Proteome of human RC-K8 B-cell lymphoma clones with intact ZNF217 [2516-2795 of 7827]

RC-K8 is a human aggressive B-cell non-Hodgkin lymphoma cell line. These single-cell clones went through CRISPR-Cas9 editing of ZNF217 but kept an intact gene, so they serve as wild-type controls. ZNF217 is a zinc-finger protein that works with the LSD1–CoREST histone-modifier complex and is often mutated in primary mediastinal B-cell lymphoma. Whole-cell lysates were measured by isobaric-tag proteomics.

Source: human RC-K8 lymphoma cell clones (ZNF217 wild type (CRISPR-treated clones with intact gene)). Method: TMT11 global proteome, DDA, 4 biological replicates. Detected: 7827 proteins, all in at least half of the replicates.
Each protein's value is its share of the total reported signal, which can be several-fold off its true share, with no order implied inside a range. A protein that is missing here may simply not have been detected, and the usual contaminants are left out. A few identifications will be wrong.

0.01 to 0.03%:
Gene	Protein
AAMP	Angio-associated migratory cell protein
AARSD1	Alanyl-tRNA editing protein Aarsd1
ABR	Active breakpoint cluster region-related protein
ABRACL	Costars family protein ABRACL
ACBD3	Golgi resident protein GCP60
ACY1	Aminoacylase-1
AIDA	Axin interactor, dorsalization-associated protein
ALKBH5	RNA demethylase ALKBH5
ANKMY2	Ankyrin repeat and MYND domain-containing protein 2
ANKRD27	Ankyrin repeat domain-containing protein 27
AP1G1	AP-1 complex subunit gamma-1
AP1M1	AP-1 complex subunit mu-1
AP2B1	AP-2 complex subunit beta
APC	Adenomatous polyposis coli protein
APOOL	MICOS complex subunit MIC27
APRT	Adenine phosphoribosyltransferase
ARHGAP15	Rho GTPase-activating protein 15
ARHGAP24	Rho GTPase-activating protein 24
ARHGEF18	Rho guanine nucleotide exchange factor 18
ARL3	ADP-ribosylation factor-like protein 3
ASL	Argininosuccinate lyase
ATF7IP	Activating transcription factor 7-interacting protein 1
ATG3	Ubiquitin-like-conjugating enzyme ATG3
ATG7	Ubiquitin-like modifier-activating enzyme ATG7
ATM	Serine-protein kinase ATM
AVEN	Cell death regulator Aven
BAG1	BAG family molecular chaperone regulator 1
BAG5	BAG family molecular chaperone regulator 5
BCOR	BCL-6 corepressor
BECN1	Beclin-1
BLTP3A	Bridge-like lipid transfer protein family member 3A
BTF3	Transcription factor BTF3
BTF3L4	Transcription factor BTF3 homolog 4
BUD13	BUD13 homolog
BUD31	Protein BUD31 homolog
BYSL	Bystin
CALCOCO2	Calcium-binding and coiled-coil domain-containing protein 2
CASP8AP2	CASP8-associated protein 2
CBR4	3-oxoacyl-[acyl-carrier-protein] reductase
CBX8	Chromobox protein homolog 8
CCDC106	Coiled-coil domain-containing protein 106
CCDC12	Coiled-coil domain-containing protein 12
CCDC50	Coiled-coil domain-containing protein 50
CCNB1	G2/mitotic-specific cyclin-B1
CCZ1/CCZ1B	Vacuolar fusion protein CCZ1 homolog
CEND1	Cell cycle exit and neuronal differentiation protein 1
CEP55	Centrosomal protein of 55 kDa
CFAP36	Cilia- and flagella-associated protein 36
CHAF1B	Chromatin assembly factor 1 subunit B
CHMP5	Charged multivesicular body protein 5
CLNS1A	Methylosome subunit pICln
CLTA	Clathrin light chain A
CLTB	Clathrin light chain B
CNOT10	CCR4-NOT transcription complex subunit 10
CNOT11	CCR4-NOT transcription complex subunit 11
CNOT4	CCR4-NOT transcription complex subunit 4
CNOT9	CCR4-NOT transcription complex subunit 9
COIL	Coilin
COPS6	COP9 signalosome complex subunit 6
COX6B1	Cytochrome c oxidase subunit 6B1
CPVL	Probable serine carboxypeptidase CPVL
CTBP1	C-terminal-binding protein 1
CTSC	Dipeptidyl peptidase 1
CTSZ	Cathepsin Z
CUEDC2	CUE domain-containing protein 2
CWC25	Pre-mRNA-splicing factor CWC25 homolog
CYCS	Cytochrome c
DCP1B	mRNA-decapping enzyme 1B
DIMT1	Dimethyladenosine transferase
DOHH	Deoxyhypusine hydroxylase
DTYMK	Thymidylate kinase
EGLN1	Egl nine homolog 1
EMC3	ER membrane protein complex subunit 3
EML2	Echinoderm microtubule-associated protein-like 2
ERGIC1	Endoplasmic reticulum-Golgi intermediate compartment protein 1
ERO1B	ERO1-like protein beta
EXOC5	Exocyst complex component 5
EXOSC7	Exosome complex component RRP42
FKBP1A	Peptidyl-prolyl cis-trans isomerase FKBP1A
FKBP8	Peptidyl-prolyl cis-trans isomerase FKBP8
FNDC3A	Fibronectin type-III domain-containing protein 3A
FUT8	Alpha-(1,6)-fucosyltransferase
FXN	Frataxin, mitochondrial
GBP1	Guanylate-binding protein 1
GBP2	Guanylate-binding protein 2
GCA	Grancalcin
GGCT	Gamma-glutamylcyclotransferase
GIT1	ARF GTPase-activating protein GIT1
GLUL	Glutamine synthetase
GMIP	GEM-interacting protein
GMPPA	Mannose-1-phosphate guanylyltransferase regulatory subunit alpha
GMPPB	Mannose-1-phosphate guanylyltransferase catalytic subunit beta
GOLM2	Protein GOLM2
GON7	EKC/KEOPS complex subunit GON7
GPS1	COP9 signalosome complex subunit 1
GTPBP10	GTP-binding protein 10
HAUS1	HAUS augmin-like complex subunit 1
HEXIM1	Protein HEXIM1
HGH1	Protein HGH1 homolog
HLA-DMA	HLA class II histocompatibility antigen, DM alpha chain
HMGXB4	HMG domain-containing protein 4
IBTK	Inhibitor of Bruton tyrosine kinase
ICAM3	Intercellular adhesion molecule 3
ILVBL	2-hydroxyacyl-CoA lyase 2
IMPDH1	Inosine-5'-monophosphate dehydrogenase 1
INTS9	Integrator complex subunit 9
IPO9	Importin-9
IRF5	Interferon regulatory factor 5
KMT2B	Histone-lysine N-methyltransferase 2B
KNTC1	Kinetochore-associated protein 1
KRAS	GTPase KRas
LLGL1	Lethal(2) giant larvae protein homolog 1
LLPH	Protein LLP homolog
LNPK	Endoplasmic reticulum junction formation protein lunapark
LRRFIP2	Leucine-rich repeat flightless-interacting protein 2
LTV1	Protein LTV1 homolog
LYRM7	Complex III assembly factor LYRM7
MAP7D1	MAP7 domain-containing protein 1
MARS2	Methionine--tRNA ligase, mitochondrial
MBNL1	Muscleblind-like protein 1
MCAT	Malonyl-CoA-acyl carrier protein transacylase, mitochondrial
MED15	Mediator of RNA polymerase II transcription subunit 15
MED24	Mediator of RNA polymerase II transcription subunit 24
MELTF	Melanotransferrin
METTL14	N(6)-adenosine-methyltransferase non-catalytic subunit METTL14
MIB1	E3 ubiquitin-protein ligase MIB1
MICAL1	[F-actin]-monooxygenase MICAL1
MIOS	GATOR2 complex protein MIOS
MIX23	Protein MIX23
MPC2	Mitochondrial pyruvate carrier 2
MPRIP	Myosin phosphatase Rho-interacting protein
MRM3	rRNA methyltransferase 3, mitochondrial
MRPL19	Large ribosomal subunit protein bL19m
MRPL24	Large ribosomal subunit protein uL24m
MRPL3	Large ribosomal subunit protein uL3m
MRPL37	Large ribosomal subunit protein mL37
MRPL50	Large ribosomal subunit protein mL50
MRPS18C	Small ribosomal subunit protein bS18m
MRPS25	Small ribosomal subunit protein mS25
MT-CO2	Cytochrome c oxidase subunit 2
MTA1	Metastasis-associated protein MTA1
MTHFS	5-formyltetrahydrofolate cyclo-ligase
MTMR2	Phosphatidylinositol-3,5-bisphosphate 3-phosphatase MTMR2
MTMR4	Phosphatidylinositol-3,5-bisphosphate 3-phosphatase MTMR4
MTMR6	Phosphatidylinositol-3,5-bisphosphate 3-phosphatase MTMR6
MYO1E	Unconventional myosin-Ie
NADK2	NAD kinase 2, mitochondrial
NCAPG	Condensin complex subunit 3
NCAPH2	Condensin-2 complex subunit H2
NCOA3	Nuclear receptor coactivator 3
NCOA5	Nuclear receptor coactivator 5
NCOA6	Nuclear receptor coactivator 6
NCSTN	Nicastrin
NDUFA7	NADH dehydrogenase [ubiquinone] 1 alpha subcomplex subunit 7
NF2	Merlin
NFS1	Cysteine desulfurase
NIF3L1	NIF3-like protein 1
NOL11	Nucleolar protein 11
NOP9	Nucleolar protein 9
NPC2	NPC intracellular cholesterol transporter 2
NSA2	Ribosome biogenesis protein NSA2 homolog
NSD3	Histone-lysine N-methyltransferase NSD3
NSDHL	Sterol-4-alpha-carboxylate 3-dehydrogenase, decarboxylating
NUBP1	Cytosolic Fe-S cluster assembly factor NUBP1
NUDCD1	NudC domain-containing protein 1
OMA1	Metalloendopeptidase OMA1, mitochondrial
OSBPL9	Oxysterol-binding protein-related protein 9
PABPN1/BCL2L2	Polyadenylate-binding protein 2
PARP10	Protein mono-ADP-ribosyltransferase PARP10
PAX5	Paired box protein Pax-5
PDCL3	Phosducin-like protein 3
PDPR	Pyruvate dehydrogenase phosphatase regulatory subunit, mitochondrial
PEX19/DCAF8	Peroxisomal biogenesis factor 19
PHF10	PHD finger protein 10
PHF2	Lysine-specific demethylase PHF2
PHKB	Phosphorylase b kinase regulatory subunit beta
PICALM	Phosphatidylinositol-binding clathrin assembly protein
PINX1	PIN2/TERF1-interacting telomerase inhibitor 1
PIP4K2B	Phosphatidylinositol 5-phosphate 4-kinase type-2 beta
PITHD1	PITH domain-containing protein 1
PLOD3	Multifunctional procollagen lysine hydroxylase and glycosyltransferase LH3
PNISR	Arginine/serine-rich protein PNISR
POFUT1	GDP-fucose protein O-fucosyltransferase 1
POLDIP2	Polymerase delta-interacting protein 2
POLR3G	DNA-directed RNA polymerase III subunit RPC7
PPAN	Suppressor of SWI4 1 homolog
PPP1R2/PPP1R2B	Protein phosphatase inhibitor 2
PPP2R1B	Serine/threonine-protein phosphatase 2A 65 kDa regulatory subunit A beta isoform
PPP3CA	Protein phosphatase 3 catalytic subunit alpha
PPP4R3A	Serine/threonine-protein phosphatase 4 regulatory subunit 3A
PRKACA	cAMP-dependent protein kinase catalytic subunit alpha
PSMA4	Proteasome subunit alpha type-4
PSMB8	Proteasome subunit beta type-8
PTPA	Serine/threonine-protein phosphatase 2A activator
PWP2	Periodic tryptophan protein 2 homolog
PYM1	Partner of Y14 and mago
QTRT1	Queuine tRNA-ribosyltransferase catalytic subunit 1
RAB5B	Ras-related protein Rab-5B
RACGAP1	Rac GTPase-activating protein 1
RAD54L2	Helicase ARIP4
RALGAPA1	Ral GTPase-activating protein subunit alpha-1
RAP2C	Ras-related protein Rap-2c
RCC1L	RCC1-like G exchanging factor-like protein
RECQL4	ATP-dependent DNA helicase Q4
RELB	Transcription factor RelB
RIOK1	Serine/threonine-protein kinase RIO1
RPL26	Large ribosomal subunit protein uL24
RPL35A	Large ribosomal subunit protein eL33
RPLP1	Large ribosomal subunit protein P1
RPS25	Small ribosomal subunit protein eS25
RPS28	Small ribosomal subunit protein eS28
RPS6KA3	Ribosomal protein S6 kinase alpha-3
RTCA	RNA 3'-terminal phosphate cyclase
RWDD1	RWD domain-containing protein 1
SACS	Sacsin
SARS2	Serine--tRNA ligase, mitochondrial
SCAF1	Splicing factor, arginine/serine-rich 19
SCAMP1	Secretory carrier-associated membrane protein 1
SEC24B	Protein transport protein Sec24B
SEC61A1	Protein transport protein Sec61 subunit alpha isoform 1
SETDB1	Histone-lysine N-methyltransferase SETDB1
SGTA	Small glutamine-rich tetratricopeptide repeat-containing protein alpha
SIRPA/SIRPB1	Tyrosine-protein phosphatase non-receptor type substrate 1
SKIC8	Superkiller complex protein 8
SLIRP	SRA stem-loop-interacting RNA-binding protein, mitochondrial
SMARCB1	SWI/SNF-related matrix-associated actin-dependent regulator of chromatin subfamily B member 1
SNAP23	Synaptosomal-associated protein 23
SNRPB2	U2 small nuclear ribonucleoprotein B''
SORD	Sorbitol dehydrogenase
SP140	Nuclear body protein SP140
SPG7	Mitochondrial inner membrane m-AAA protease component paraplegin
SPTY2D1	Protein SPT2 homolog
SSU72	RNA polymerase II subunit A C-terminal domain phosphatase SSU72
STK39	STE20/SPS1-related proline-alanine-rich protein kinase
STX12	Syntaxin-12
SUB1	Activated RNA polymerase II transcriptional coactivator p15
TAB1	TGF-beta-activated kinase 1 and MAP3K7-binding protein 1
TAF9	Transcription initiation factor TFIID subunit 9
TDRD3	Tudor domain-containing protein 3
TECPR1	Tectonin beta-propeller repeat-containing protein 1
TIMM8A	Mitochondrial import inner membrane translocase subunit Tim8 A
TM9SF4	Transmembrane 9 superfamily member 4
TMED4	Transmembrane emp24 domain-containing protein 4
TMT1A	Thiol S-methyltransferase TMT1A
TMX1	Thioredoxin-related transmembrane protein 1
TNKS1BP1	182 kDa tankyrase-1-binding protein
TNPO2	Transportin-2
TRA2B	Transformer-2 protein homolog beta
TRAF3IP3	TRAF3-interacting JNK-activating modulator
TRAF4	TNF receptor-associated factor 4
TRMT61B	tRNA (adenine(58)-N(1))-methyltransferase, mitochondrial
TSNAX	Translin-associated protein X
TTC27	Tetratricopeptide repeat protein 27
TXN2	Thioredoxin, mitochondrial
TXNDC17	Thioredoxin domain-containing protein 17
UBE2K	Ubiquitin-conjugating enzyme E2 K
UBLCP1	Ubiquitin-like domain-containing CTD phosphatase 1
UBR2	E3 ubiquitin-protein ligase UBR2
URB2	Unhealthy ribosome biogenesis protein 2 homolog
USP24	Ubiquitin carboxyl-terminal hydrolase 24
UTP23	rRNA-processing protein UTP23 homolog
UTP25	U3 small nucleolar RNA-associated protein 25 homolog
UTP3	Something about silencing protein 10
UVRAG	UV radiation resistance-associated gene protein
VPS11	Vacuolar protein sorting-associated protein 11 homolog
VPS18	Vacuolar protein sorting-associated protein 18 homolog
VPS29	Vacuolar protein sorting-associated protein 29
VPS45	Vacuolar protein sorting-associated protein 45
WASHC2C	WASH complex subunit 2C
WDR5	WD repeat-containing protein 5
WDR62	WD repeat-containing protein 62
WDR91	WD repeat-containing protein 91
XIAP	E3 ubiquitin-protein ligase XIAP
YTHDC1	YTH domain-containing family protein
YWHAG	14-3-3 protein gamma
ZC3H3	Zinc finger CCCH domain-containing protein 3
ZFYVE1	Zinc finger FYVE domain-containing protein 1
ZFYVE16	Zinc finger FYVE domain-containing protein 16
ZNF609	Zinc finger protein 609
ZNRD2	Protein ZNRD2